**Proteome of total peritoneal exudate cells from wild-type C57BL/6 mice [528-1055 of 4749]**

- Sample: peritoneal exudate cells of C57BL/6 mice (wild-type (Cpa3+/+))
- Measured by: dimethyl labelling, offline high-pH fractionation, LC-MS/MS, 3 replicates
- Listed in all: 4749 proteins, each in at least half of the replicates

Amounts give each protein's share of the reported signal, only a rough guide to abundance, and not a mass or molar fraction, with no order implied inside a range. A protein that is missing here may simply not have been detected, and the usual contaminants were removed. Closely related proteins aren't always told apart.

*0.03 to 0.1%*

| gene | name |
| --- | --- |
| Ctsa | Lysosomal protective protein |
| Kars1 | Lysine--tRNA ligase |
| Suclg2 | Succinate--CoA ligase [GDP-forming] subunit beta, mitochondrial |

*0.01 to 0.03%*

| gene | protein name |
| --- | --- |
| Acaca | Acetyl-CoA carboxylase 1 |
| Acad9 | Complex I assembly factor ACAD9, mitochondrial |
| Acadm | Medium-chain specific acyl-CoA dehydrogenase, mitochondrial |
| Acads | Short-chain specific acyl-CoA dehydrogenase, mitochondrial |
| Acin1 | Apoptotic chromatin condensation inducer in the nucleus |
| Acsf2 | Medium-chain acyl-CoA ligase ACSF2, mitochondrial |
| Actn3 | Alpha-actinin-3 |
| Adh5 | Alcohol dehydrogenase class-3 |
| Adk | Adenosine kinase |
| Adss2 | Adenylosuccinate synthetase isozyme 2 |
| Ahnak2 |  |
| Aimp1 | Aminoacyl tRNA synthase complex-interacting multifunctional protein 1 |
| Ak2 | Adenylate kinase 2, mitochondrial |
| Ak3 | GTP:AMP phosphotransferase AK3, mitochondrial |
| Akap13 | A-kinase anchor protein 13 |
| Akr1a1 | Aldo-keto reductase family 1 member A1 |
| Ankrd44 | Serine/threonine-protein phosphatase 6 regulatory ankyrin repeat subunit B |
| Anpep | Aminopeptidase N |
| Ap1m1 | AP-1 complex subunit mu-1 |
| Ap2m1 | AP-2 complex subunit mu |
| Ap3d1 | AP-3 complex subunit delta-1 |
| Apeh | Acylamino-acid-releasing enzyme |
| Api5 | Apoptosis inhibitor 5 |
| Apobr | Apolipoprotein B receptor |
| Arhgap1 | Rho GTPase-activating protein 1 |
| Arhgap25 | Rho GTPase-activating protein 25 |
| Arhgef6 | Rho guanine nucleotide exchange factor 6 |
| Arid1a | AT-rich interactive domain-containing protein 1A |
| Arl8a | ADP-ribosylation factor-like protein 8A |
| Arrb1 | Beta-arrestin-1 |
| Asah1 | Acid ceramidase |
| Asph | Aspartyl/asparaginyl beta-hydroxylase |
| Ass1 | Argininosuccinate synthase |
| Atox1 | Copper transport protein ATOX1 |
| Atp2b1 | Plasma membrane calcium-transporting ATPase 1 |
| Atp5f1d | ATP synthase F(1) complex subunit delta, mitochondrial |
| Atp5f1e | ATP synthase F(1) complex subunit epsilon, mitochondrial |
| Atp5me | ATP synthase F(0) complex subunit e, mitochondrial |
| Atp6v0d1 | V-type proton ATPase subunit d 1 |
| Atp6v1a | V-type proton ATPase catalytic subunit A |
| Atp6v1b2 | V-type proton ATPase subunit B, brain isoform |
| Atp6v1e1 | V-type proton ATPase subunit E 1 |
| Atp6v1g1 | V-type proton ATPase subunit G 1 |
| B2m | Beta-2-microglobulin |
| Banf1 | Barrier-to-autointegration factor |
| Bank1 | B-cell scaffold protein with ankyrin repeats |
| Baz1b | Tyrosine-protein kinase BAZ1B |
| Bcat2 | Branched-chain-amino-acid aminotransferase, mitochondrial |
| Bclaf1 | Bcl-2-associated transcription factor 1 |
| Blvra | Biliverdin reductase A |
| Btk | Tyrosine-protein kinase BTK |
| Bzw1 | eIF5-mimic protein 2 |
| C1qa | Complement C1q subcomponent subunit A |
| C1qbp | Complement component 1 Q subcomponent-binding protein, mitochondrial |
| C1qc | Complement C1q subcomponent subunit C |
| C3 | Complement C3 |
| C5ar1 | C5a anaphylatoxin chemotactic receptor 1 |
| Camk2d | Calcium/calmodulin-dependent protein kinase type II subunit delta |
| Cand1 | Cullin-associated NEDD8-dissociated protein 1 |
| Capn2 | Calpain-2 catalytic subunit |
| Capns1 | Calpain small subunit 1 |
| Caprin1 | Caprin-1 |
| Capza1 | F-actin-capping protein subunit alpha-1 |
| Casp1 | Caspase-1 |
| Cast | Calpastatin |
| Ccar2 | Cell cycle and apoptosis regulator protein 2 |
| Ccdc50 | Coiled-coil domain-containing protein 50 |
| Cd14 | Monocyte differentiation antigen CD14 |
| Cd44 | CD44 antigen |
| Cd5l | CD5 antigen-like |
| Cd63 | CD63 antigen |
| Cd68 | Macrosialin |
| Cd9 | CD9 antigen |
| Cdc37 | Hsp90 co-chaperone Cdc37 |
| Cdkn2aip | CDKN2A-interacting protein |
| Celf2 | CUGBP Elav-like family member 2 |
| Chchd3 | MICOS complex subunit Mic19 |
| Chd4 | Chromodomain-helicase-DNA-binding protein 4 |
| Chmp4b | Charged multivesicular body protein 4b |
| Chtop | Chromatin target of PRMT1 protein |
| Clic4 | Chloride intracellular channel protein 4 |
| Clint1 | Clathrin interactor 1 |
| Clip1 | CAP-Gly domain-containing linker protein 1 |
| Cmas | N-acylneuraminate cytidylyltransferase |
| Cmpk1 | UMP-CMP kinase |
| Cnn2 | Calponin-2 |
| Cnp | 2',3'-cyclic-nucleotide 3'-phosphodiesterase |
| Comt | Catechol O-methyltransferase |
| Copb2 | Coatomer subunit beta' |
| Copg1 | Coatomer subunit gamma-1 |
| Cops4 | COP9 signalosome complex subunit 4 |
| Coro1c | Coronin-1C |
| Coro7 | Coronin-7 |
| Cox5a | Cytochrome c oxidase subunit 5A, mitochondrial |
| Cox6b1 | Cytochrome c oxidase subunit 6B1 |
| Cox6c | Cytochrome c oxidase subunit 6C |
| Cox7a2 | Cytochrome c oxidase subunit 7A2, mitochondrial |
| Cpne3 | Copine-3 |
| Cpt1a | Carnitine O-palmitoyltransferase 1, liver isoform |
| Crocc | Rootletin |
| Cse1l | Exportin-2 |
| Csk | Tyrosine-protein kinase CSK |
| Ctbp1 | C-terminal-binding protein 1 |
| Ctsc | Dipeptidyl peptidase 1 |
| Ctsh | Pro-cathepsin H |
| Ctss | Cathepsin S |
| Cyb5a | Cytochrome b5 |
| Cycs | Cytochrome c, somatic |
| Dad1 | Dolichyl-diphosphooligosaccharide--protein glycosyltransferase subunit DAD1 |
| Dcps | m7GpppX diphosphatase |
| Dctn1 | Dynactin subunit 1 |
| Dctn2 | Dynactin subunit 2 |
| Ddost | Dolichyl-diphosphooligosaccharide--protein glycosyltransferase 48 kDa subunit |
| Ddx3y | ATP-dependent RNA helicase DDX3Y |
| Ddx46 | Probable ATP-dependent RNA helicase DDX46 |
| Ddx6 | Probable ATP-dependent RNA helicase DDX6 |
| Dhrs1 | Dehydrogenase/reductase SDR family member 1 |
| Dhrs7 | Dehydrogenase/reductase SDR family member 7 |
| Dhx15 | ATP-dependent RNA helicase DHX15 |
| Dlat | Dihydrolipoyllysine-residue acetyltransferase component of pyruvate dehydrogenase complex, mitochondrial |
| Dld | Dihydrolipoyl dehydrogenase, mitochondrial |
| Dlst | Dihydrolipoyllysine-residue succinyltransferase component of 2-oxoglutarate dehydrogenase complex, mitochondrial |
| Dnaja1 | DnaJ homolog subfamily A member 1 |
| Dnajb11 | DnaJ homolog subfamily B member 11 |
| Dnajc3 | DnaJ homolog subfamily C member 3 |
| Dnajc8 | DnaJ homolog subfamily C member 8 |
| Dnajc9 | DnaJ homolog subfamily C member 9 |
| Dock8 | Dedicator of cytokinesis protein 8 |
| Dpp3 | Dipeptidyl peptidase 3 |
| Dstn | Destrin |
| Dynll2 | Dynein light chain 2, cytoplasmic |
| Echs1 | Enoyl-CoA hydratase, mitochondrial |
| Eci1 | Enoyl-CoA delta isomerase 1, mitochondrial |
| Eef1b | Elongation factor 1-beta |
| Eftud2 | 116 kDa U5 small nuclear ribonucleoprotein component |
| Ehd4 | EH domain-containing protein 4 |
| Eif2s1 | Eukaryotic translation initiation factor 2 subunit 1 |
| Eif2s3x | Eukaryotic translation initiation factor 2 subunit 3, X-linked |
| Eif3b | Eukaryotic translation initiation factor 3 subunit B |
| Eif3c | Eukaryotic translation initiation factor 3 subunit C |
| Eif3d | Eukaryotic translation initiation factor 3 subunit D |
| Eif3e | Eukaryotic translation initiation factor 3 subunit E |
| Eif3g | Eukaryotic translation initiation factor 3 subunit G |
| Eif3h | Eukaryotic translation initiation factor 3 subunit H |
| Eif3i | Eukaryotic translation initiation factor 3 subunit I |
| Eif3j1/Eif3j2 | Eukaryotic translation initiation factor 3 subunit J-A |
| Eif3l | Eukaryotic translation initiation factor 3 subunit L |
| Eif4a3 | Eukaryotic initiation factor 4A-III |
| Eif4g1 | Eukaryotic translation initiation factor 4, gamma 1 |
| Elavl1 | ELAV-like protein 1 |
| Elmo1 | Engulfment and cell motility protein 1 |
| Elob | Elongin-B |
| Eloc | Elongin-C |
| Epb41l2 | Band 4.1-like protein 2 |
| Ephx1 | Epoxide hydrolase 1 |
| Eps15 | Epidermal growth factor receptor substrate 15 |
| Eps15l1 | Epidermal growth factor receptor substrate 15-like 1 |
| Erap1 | Endoplasmic reticulum aminopeptidase 1 |
| Erh | Enhancer of rudimentary homolog |
| Erlin2 | Erlin-2 |
| Erp44 | Endoplasmic reticulum resident protein 44 |
| Esd | S-formylglutathione hydrolase |
| Etf1 | Eukaryotic peptide chain release factor subunit 1 |
| Etfdh | Electron transfer flavoprotein-ubiquinone oxidoreductase, mitochondrial |
| Ethe1 | Persulfide dioxygenase ETHE1, mitochondrial |
| Evl | Ena/VASP-like protein |
| Ewsr1 | RNA-binding protein EWS |
| Fabp7 | Fatty acid-binding protein, brain |
| FAM120A | Constitutive coactivator of PPAR-gamma-like protein 1 |
| Farsb | Phenylalanine--tRNA ligase beta subunit |
| Fasn | Fatty acid synthase |
| Fbl | rRNA 2'-O-methyltransferase fibrillarin |
| Fcgrt | IgG receptor FcRn large subunit p51 |
| Fh | Fumarate hydratase, mitochondrial |
| Fis1 | Mitochondrial fission 1 protein |
| Fkbp15 | FK506-binding protein 15 |
| Fkbp1a | Peptidyl-prolyl cis-trans isomerase FKBP1A |
| Fkbp2 | Peptidyl-prolyl cis-trans isomerase FKBP2 |
| Fkbp4 | Peptidyl-prolyl cis-trans isomerase FKBP4 |
| Fnbp1 | Formin-binding protein 1 |
| Fscn1 | Fascin |
| Fyb1 | FYN-binding protein 1 |
| Ganc | Neutral alpha-glucosidase C |
| Gar1 | H/ACA ribonucleoprotein complex subunit 1 |
| Gars1 | Glycine--tRNA ligase |
| Gatd3 | Glutamine amidotransferase-like class 1 domain-containing protein 3, mitochondrial |
| Gbe1 | 1,4-alpha-glucan-branching enzyme |
| Gbp2 | Guanylate-binding protein 2 |
| Gbp3 | Guanylate-binding protein 3 |
| Gbp7 | Guanylate-binding protein 7 |
| Gdi1 | Rab GDP dissociation inhibitor alpha |
| Gimap7 | GTPase, IMAP family member 7 |
| Glg1 | Golgi apparatus protein 1 |
| Glod4 | Glyoxalase domain-containing protein 4 |
| Gnai3 | Guanine nucleotide-binding protein G(i) subunit alpha-3 |
| Gnb2 | Guanine nucleotide-binding protein G(I)/G(S)/G(T) subunit beta-2 |
| Gnpda1 | Glucosamine-6-phosphate deaminase 1 |
| Gpd2 | Glycerol-3-phosphate dehydrogenase, mitochondrial |
| Gpx4 | Phospholipid hydroperoxide glutathione peroxidase GPX4 |
| Gsn | Gelsolin |
| Gsr | Glutathione reductase, mitochondrial |
| Gsto1 | Glutathione S-transferase omega-1 |
| Gstp1/Gstp2 | Glutathione S-transferase P 1 |
| Gusb | Beta-glucuronidase |
| H2-Ab1 | H-2 class II histocompatibility antigen, A beta chain |
| H2-K1 | H-2 class I histocompatibility antigen, K-B alpha chain |
| Hadh | Hydroxyacyl-coenzyme A dehydrogenase, mitochondrial |
| Hal | Histidine ammonia-lyase |
| Hars1 | Histidine--tRNA ligase, cytoplasmic |
| Hbs1l | HBS1-like protein |
| Hcfc1 | Host cell factor 1 |
| Hexa | Beta-hexosaminidase subunit alpha |
| Hgsnat | Heparan-alpha-glucosaminide N-acetyltransferase |
| Hip1 | Huntingtin-interacting protein 1 |
| Hmga1 | High mobility group protein HMG-I/HMG-Y |
| Hmox2 | Heme oxygenase 2 |
| Hnrnpa0 | Heterogeneous nuclear ribonucleoprotein A0 |
| Hnrnpr | Heterogeneous nuclear ribonucleoprotein Q |
| Hnrnpul1 | Heterogeneous nuclear ribonucleoprotein U-like protein 1 |
| Hpcal1/Hpca | Hippocalcin-like protein 1 |
| Hprt1 | Hypoxanthine-guanine phosphoribosyltransferase |
| Hsd17b10 | 3-hydroxyacyl-CoA dehydrogenase type-2 |
| Hsd17b11 | Estradiol 17-beta-dehydrogenase 11 |
| Hspa1a/Hspa1b | Heat shock 70 kDa protein 1A |
| Hsph1 | Heat shock protein 105 kDa |
| Iars1 | Isoleucine--tRNA ligase, cytoplasmic |
| Icam2 | Intercellular adhesion molecule 2 |
| Idh3a | Isocitrate dehydrogenase [NAD] subunit alpha, mitochondrial |
| Idh3b | Isocitrate dehydrogenase [NAD] subunit, mitochondrial |
| Ifi204 |  |
| Ifi30 | Gamma-interferon-inducible lysosomal thiol reductase |
| Ifi47 | GTP-binding protein |
| Ifitm3 | Interferon-induced transmembrane protein 3 |
| Ilf3 | Interleukin enhancer-binding factor 3 |
| Impa1 | Inositol monophosphatase 1 |
| Inpp5d | Phosphatidylinositol 3,4,5-trisphosphate 5-phosphatase 1 |
| Itsn1 | Intersectin-1 |
| Ivd | Isovaleryl-CoA dehydrogenase, mitochondrial |
| Kctd12 | BTB/POZ domain-containing protein KCTD12 |
| Khdrbs1 | KH domain-containing, RNA-binding, signal transduction-associated protein 1 |
| Krt7 | Keratin, type II cytoskeletal 7 |
| Krt8 | Keratin, type II cytoskeletal 8 |
| Lamp2 | Lysosome-associated membrane glycoprotein 2 |
| Lasp1 | LIM and SH3 domain protein 1 |
| Lcmt1 | Leucine carboxyl methyltransferase 1 |
| Letm1 | Mitochondrial proton/calcium exchanger protein |
| Lgals3 | Galectin-3 |
| Lgals3bp | Galectin-3-binding protein |
| Lgals9 | Galectin-9 |
| Lman1 | Protein ERGIC-53 |
| Lman2 | Vesicular integral-membrane protein VIP36 |
| Lnpep | Leucyl-cystinyl aminopeptidase |
| Lpxn | Leupaxin |
| Lrpap1 | Alpha-2-macroglobulin receptor-associated protein |
| Lrpprc | Leucine-rich PPR motif-containing protein, mitochondrial |
| Lrrc59 | Leucine-rich repeat-containing protein 59 |
| Lrrfip1 | Leucine-rich repeat flightless-interacting protein 1 |
| Ltbp1 | Latent-transforming growth factor beta-binding protein 1 |
| Luc7l2 | Putative RNA-binding protein Luc7-like 2 |
| Lyn | Tyrosine-protein kinase Lyn |
| M6pr | Cation-dependent mannose-6-phosphate receptor |
| Man2a1 | Alpha-mannosidase 2 |
| Manf | Mesencephalic astrocyte-derived neurotrophic factor |
| Matr3 | Matrin-3 |
| Mbnl1 | Muscleblind-like protein 1 |
| Mcemp1 | Mast cell-expressed membrane protein 1 |
| Mcpt3 | Mast cell protease 3 |
| Mcu | Calcium uniporter protein, mitochondrial |
| Me2 | NAD-dependent malic enzyme, mitochondrial |
| Mgst1 | Microsomal glutathione S-transferase 1 |
| Mif | Macrophage migration inhibitory factor |
| Mlec | Malectin |
| Mndal | Myeloid cell nuclear differentiation antigen-like protein |
| Mta2 | Metastasis-associated protein MTA2 |
| Mtarc2 | Mitochondrial amidoxime reducing component 2 |
| Mtdh | Protein LYRIC |
| Mthfd1 | C-1-tetrahydrofolate synthase, cytoplasmic |
| Mthfd1l | Monofunctional C1-tetrahydrofolate synthase, mitochondrial |
| Mtpn | Myotrophin |
| Mvp | Major vault protein |
| Myh14 | Myosin-14 |
| Myh2 | Myosin-2 |
| Myh7 | Myosin-7 |
| Myh8 | Myosin-8 |
| Myo18a | Unconventional myosin-XVIIIa |
| Myo1e | Unconventional myosin-Ie |
| Myo1f | Unconventional myosin-If |
| Mzb1 | Marginal zone B- and B1-cell-specific protein |
| Naca | Nascent polypeptide-associated complex subunit alpha |
| Nampt | Nicotinamide phosphoribosyltransferase |
| Nap1l4 | Nucleosome assembly protein 1-like 4 |
| Napa | Alpha-soluble NSF attachment protein |
| Nars1 | Asparagine--tRNA ligase, cytoplasmic |
| Ncf1 | Neutrophil cytosol factor 1 |
| Ncf2 | Neutrophil cytosol factor 2 |
| Nckap1l | Nck-associated protein 1-like |
| Ndufa10 | NADH dehydrogenase [ubiquinone] 1 alpha subcomplex subunit 10, mitochondrial |
| Ndufa4 | Cytochrome c oxidase subunit NDUFA4 |
| Ndufs1 | NADH-ubiquinone oxidoreductase 75 kDa subunit, mitochondrial |
| Ndufv1 | NADH dehydrogenase [ubiquinone] flavoprotein 1, mitochondrial |
| Nherf1 | Na(+)/H(+) exchange regulatory cofactor NHE-RF1 |
| Niban2 | Protein Niban 2 |
| Npc2 | NPC intracellular cholesterol transporter 2 |
| Nsfl1c | NSFL1 cofactor p47 |
| Nucb1 | Nucleobindin-1 |
| Nudc | Nuclear migration protein nudC |
| Oat | Ornithine aminotransferase, mitochondrial |
| Ostf1 | Osteoclast-stimulating factor 1 |
| Otub1 | Ubiquitin thioesterase OTUB1 |
| Pacsin2 | Protein kinase C and casein kinase substrate in neurons protein 2 |
| Pafah1b1 | Platelet-activating factor acetylhydrolase IB subunit beta |
| Paics | Bifunctional phosphoribosylaminoimidazole carboxylase/phosphoribosylaminoimidazole succinocarboxamide synthetase |
| Pcbp2 | Poly(rC)-binding protein 2 |
| Pcna | Proliferating cell nuclear antigen |
| Pdcd4 | Programmed cell death protein 4 |
| Pde2a | cGMP-dependent 3',5'-cyclic phosphodiesterase |
| Pdha1 | Pyruvate dehydrogenase E1 component subunit alpha, somatic form, mitochondrial |
| Pdhb | Pyruvate dehydrogenase E1 component subunit beta, mitochondrial |
| Pf4 | Platelet factor 4 |
| Pfkl | ATP-dependent 6-phosphofructokinase, liver type |
| Pfkp | ATP-dependent 6-phosphofructokinase, platelet type |
| Pgm2 | Phosphopentomutase |
| Picalm | Phosphatidylinositol-binding clathrin assembly protein |
| Plaa | Phospholipase A-2-activating protein |
| Pld4 | 5'-3' exonuclease PLD4 |
| Plekho2 | Pleckstrin homology domain-containing family O member 2 |
| Plgrkt | Plasminogen receptor (KT) |
| Pmm2 | Phosphomannomutase 2 |
| Pnn | Pinin |
| Pnp | Purine nucleoside phosphorylase |
| Ppa1 | Inorganic pyrophosphatase |
| Ppid | Peptidyl-prolyl cis-trans isomerase D |
| Ppm1g | Protein phosphatase 1G |
| Ppp1ca | Serine/threonine-protein phosphatase PP1-alpha catalytic subunit |
| Ppp1r12a | Protein phosphatase 1 regulatory subunit 12A |
| Ppp1r21 | Protein phosphatase 1 regulatory subunit 21 |
| Ppp3ca | Protein phosphatase 3 catalytic subunit alpha |
| Ppt1 | Palmitoyl-protein thioesterase 1 |
| Prdx3 | Thioredoxin-dependent peroxide reductase, mitochondrial |
| Prep | Prolyl endopeptidase |
| Prkar1a | cAMP-dependent protein kinase type I-alpha regulatory subunit |
| Prkcb | Protein kinase C beta type |
| Prkcd | Protein kinase C delta type |
| Prmt1 | Protein arginine N-methyltransferase 1 |
| Prpf19 | Pre-mRNA-processing factor 19 |
| Prpf6 | Pre-mRNA-processing factor 6 |
| Prps1 | Ribose-phosphate pyrophosphokinase 1 |
| Prrc2c | Protein PRRC2C |
| Psip1 | PC4 and SFRS1-interacting protein |
| Psma1 | Proteasome subunit alpha type-1 |
| Psma2 | Proteasome subunit alpha type-2 |
| Psmb1 | Proteasome subunit beta type-1 |
| Psmb10 | Proteasome subunit beta type-10 |
| Psmb2 | Proteasome subunit beta type-2 |
| Psmb3 | Proteasome subunit beta type-3 |
| Psmb8 | Proteasome subunit beta type-8 |
| Psmc1 | 26S proteasome regulatory subunit 4 |
| Psmc3 | 26S proteasome regulatory subunit 6A |
| Psmc5 | 26S proteasome regulatory subunit 8 |
| Psmc6 | 26S proteasome regulatory subunit 10B |
| Psmd1 | 26S proteasome non-ATPase regulatory subunit 1 |
| Psmd11 | 26S proteasome non-ATPase regulatory subunit 11 |
| Psmd12 | 26S proteasome non-ATPase regulatory subunit 12 |
| Psmd13 | 26S proteasome non-ATPase regulatory subunit 13 |
| Psmd2 | 26S proteasome non-ATPase regulatory subunit 2 |
| Psmd3 | 26S proteasome non-ATPase regulatory subunit 3 |
| Psmd6 | 26S proteasome non-ATPase regulatory subunit 6 |
| Ptbp3 | Polypyrimidine tract-binding protein 3 |
| Ptgr3 | Prostaglandin reductase-3 |
| Ptgs1 | Prostaglandin G/H synthase 1 |
| Ptk2b | Protein-tyrosine kinase 2-beta |
| Ptpn1 | Tyrosine-protein phosphatase non-receptor type 1 |
| Pygb | Glycogen phosphorylase, brain form |
| Rab11fip5 | Rab11 family-interacting protein 5 |
| Rab1b | Ras-related protein Rab-1B |
| Rab2a | Ras-related protein Rab-2A |
| Rab32 | Ras-related protein Rab-32 |
| Rab6a | Ras-related protein Rab-6A |
| Rab8a | Ras-related protein Rab-8A |
| Rad23a | UV excision repair protein RAD23 homolog A |
| Ranbp1 | Ran-specific GTPase-activating protein |
| Ranbp2 | E3 SUMO-protein ligase RanBP2 |
| Rangap1 | Ran GTPase-activating protein 1 |
| Rap1gds1 | Rap1 GTPase-GDP dissociation stimulator 1 |
| Rars1 | Arginine--tRNA ligase, cytoplasmic |
| Rbbp4 | Histone-binding protein RBBP4 |
| Rbm14 | RNA-binding protein 14 |
| Rbm25 | RNA-binding protein 25 |
| Rbm39 | RNA-binding protein 39 |
| Rcc1 | Regulator of chromosome condensation |
| Rcc2 | Protein RCC2 |
| Rcsd1 | CapZ-interacting protein |
| Rdx | Radixin |
| Reep5 | Receptor expression-enhancing protein 5 |
| Rhog | Rho-related GTP-binding protein RhoG |
| Rock1 | Rho-associated protein kinase 1 |
| Rpl21 | Large ribosomal subunit protein eL21 |
| Rpn2 | Dolichyl-diphosphooligosaccharide--protein glycosyltransferase subunit 2 |
| Rps17 | Small ribosomal subunit protein eS17 |
| Rps23 | Small ribosomal subunit protein uS12 |
| Rps24 | Small ribosomal subunit protein eS24 |
| Rps28 | Small ribosomal subunit protein eS28 |
| Rps6ka1 | Ribosomal protein S6 kinase alpha-1 |
| RTRAF | RNA transcription, translation and transport factor protein |
| Ruvbl1 | RuvB-like 1 |
| Ruvbl2 | RuvB-like 2 |
| S100a13 | Protein S100-A13 |
| Sae1 | SUMO-activating enzyme subunit 1 |
| Safb2 | Scaffold attachment factor B2 |
| Sars1 | Serine--tRNA ligase, cytoplasmic |
| Scp2 | Sterol carrier protein 2 |
| Sec22b | Vesicle-trafficking protein SEC22b |
| Sec31a | Protein transport protein Sec31A |
| Sec61a1/Sec61a2 | Protein transport protein Sec61 subunit alpha isoform 1 |
| Selenbp1/Selenbp2 | Methanethiol oxidase |
| Septin2 | Septin-2 |
| Septin6 | Septin-6 |
| Septin9 | Septin-9 |
| Serpina1d | Alpha-1-antitrypsin 1-4 |
| Serpinb8 | Serpin B8 |
| Sf1 | Splicing factor 1 |
| Sf3b3 | Splicing factor 3B subunit 3 |
| Sfxn1 | Sideroflexin-1 |
| Sfxn3 | Sideroflexin-3 |
| Sgpl1 | Sphingosine-1-phosphate lyase 1 |
| Sh3bgrl | Adapter Sh3bgrl |
| Shmt2 | Serine hydroxymethyltransferase, mitochondrial |
| Slc25a12 | Electrogenic aspartate/glutamate antiporter SLC25A12, mitochondrial |
| Slc25a24 | Mitochondrial adenyl nucleotide antiporter SLC25A24 |
| Slc25a4 | ADP/ATP translocase 1 |
| Slk | STE20-like serine/threonine-protein kinase |
| Slpi | Antileukoproteinase |
| Smarca4 | SWI/SNF-related matrix-associated actin-dependent regulator of chromatin subfamily A member 4 |
| Smarca5 | SWI/SNF-related matrix-associated actin-dependent regulator of chromatin subfamily A member 5 |
| Smarcc2 | SWI/SNF complex subunit SMARCC2 |
| Snap23 | Synaptosomal-associated protein 23 |
| Snrnp70 | U1 small nuclear ribonucleoprotein 70 kDa |
| Snrpa | U1 small nuclear ribonucleoprotein A |
| Snrpa1 | U2 small nuclear ribonucleoprotein A' |
| Snrpb/Snrpn | Small nuclear ribonucleoprotein-associated protein B |
| Snrpb2 | U2 small nuclear ribonucleoprotein B'' |
| Snrpd3 | Small nuclear ribonucleoprotein Sm D3 |
| Snw1 | SNW domain-containing protein 1 |
| Snx6 | Sorting nexin-6 |
| Sod2 | Superoxide dismutase [Mn], mitochondrial |
| Sp100 | Nuclear autoantigen Sp-100 |
| Sp110 | Sp110 nuclear body protein |
| Spr | Sepiapterin reductase |
| Srp72 | Signal recognition particle subunit SRP72 |
| Srrm2 | Serine/arginine repetitive matrix protein 2 |
| Srrt | Serrate RNA effector molecule homolog |
| Srsf2 | Serine/arginine-rich splicing factor 2 |
| Srsf4 | Serine/arginine-rich splicing factor 4 |
| Srsf7 | Serine/arginine-rich splicing factor 7 |
| Ssr1 | Translocon-associated protein subunit alpha |
| Ssrp1 | FACT complex subunit SSRP1 |
| Stat1 | Signal transducer and activator of transcription 1 |
| Stk10 | Serine/threonine-protein kinase 10 |
| Stk24 | Serine/threonine-protein kinase 24 |
| Stk4 | Serine/threonine-protein kinase 4 |
| Stom | Stomatin |
| Stt3a | Dolichyl-diphosphooligosaccharide--protein glycosyltransferase subunit STT3A |
| Sucla2 | Succinate--CoA ligase [ADP-forming] subunit beta, mitochondrial |
| Suclg1 | Succinate--CoA ligase [ADP/GDP-forming] subunit alpha, mitochondrial |
| Sun2 | SUN domain-containing protein 2 |
| Supt16h | FACT complex subunit SPT16 |
| Supt5h | Transcription elongation factor SPT5 |
| Syncrip | Heterogeneous nuclear ribonucleoprotein Q |
| Sypl1 | Synaptophysin-like protein 1 |
| Taok3 | Serine/threonine-protein kinase TAO3 |
| Tapbp | Tapasin |
| Tars1 | Threonine--tRNA ligase 1, cytoplasmic |
| Tcea1 | Transcription elongation factor A protein 1 |
| Tcerg1 | Transcription elongation regulator 1 |
| Tfam | Transcription factor A, mitochondrial |
| Thrap3 | Thyroid hormone receptor-associated protein 3 |
| Thumpd1 | THUMP domain-containing protein 1 |
| Tmed10 | Transmembrane emp24 domain-containing protein 10 |
| Tmed9 | Transmembrane emp24 domain-containing protein 9 |
| Tmx3 | Protein disulfide-isomerase TMX3 |
| Tomm34 | Mitochondrial import receptor subunit TOM34 |
| Tomm70 | Mitochondrial import receptor subunit TOM70 |
| Top1 | DNA topoisomerase 1 |
| Top2b | DNA topoisomerase 2-beta |
| Tor1aip1 | Torsin-1A-interacting protein 1 |
| Tpd52 | Tumor protein D52 |
| Tpd52l2 | Tumor protein D54 |
| Tpp2 | Tripeptidyl-peptidase 2 |
| Trim28 | Transcription intermediary factor 1-beta |
| Tuba4a | Tubulin alpha-4A chain |
| Twf1 | Twinfilin-1 |
| Twf2 | Twinfilin-2 |
| Txndc5 | Thioredoxin domain-containing protein 5 |
| Txnl1 | Thioredoxin-like protein 1 |
| Uba2 | SUMO-activating enzyme subunit 2 |
| Ubap2l | Ubiquitin-associated protein 2-like |
| Ube2i | SUMO-conjugating enzyme UBC9 |
| Ube2l3 | Ubiquitin-conjugating enzyme E2 L3 |
| Ube2n | Ubiquitin-conjugating enzyme E2 N |
| Ube2v1 | Ubiquitin-conjugating enzyme E2 variant 1 |
| Ubtf | Nucleolar transcription factor 1 |
| Uchl3/Uchl4 | Ubiquitin carboxyl-terminal hydrolase isozyme L3 |
| Ugp2 | UTP--glucose-1-phosphate uridylyltransferase |
| Ugt1a7/Ugt1a9 | UDP-glucuronosyltransferase 1A7 |
| Uqcrh | Cytochrome b-c1 complex subunit 6, mitochondrial |
| Usp5 | Ubiquitin carboxyl-terminal hydrolase 5 |
| Usp9x | Ubiquitin carboxyl-terminal hydrolase 9X |
| Vapa | Vesicle-associated membrane protein-associated protein A |
| Vapb | Vesicle-associated membrane protein-associated protein B |
| Vasp | Vasodilator-stimulated phosphoprotein |
| Vat1 | Synaptic vesicle membrane protein VAT-1 homolog |
| Vdac3 | Non-selective voltage-gated ion channel VDAC3 |
| Vps13c | Intermembrane lipid transfer protein VPS13C |
| Vps26a | Vacuolar protein sorting-associated protein 26A |
| Vps29 | Vacuolar protein sorting-associated protein 29 |
| Vrk1 | Serine/threonine-protein kinase VRK1 |
| Wars1 | Tryptophan--tRNA ligase, cytoplasmic |
| Wasf2 | Actin-binding protein WASF2 |
| Washc2 | WASH complex subunit 2 |
| Wdfy4 | WD repeat- and FYVE domain-containing protein 4 |
| Xpo1 | Exportin-1 |
| Xpo7 | Exportin-7 |
| Zcwpw1 | Zinc finger CW-type PWWP domain protein 1 |
| Znf622 | Cytoplasmic 60S subunit biogenesis factor ZNF622 |
| Zyx | Zyxin |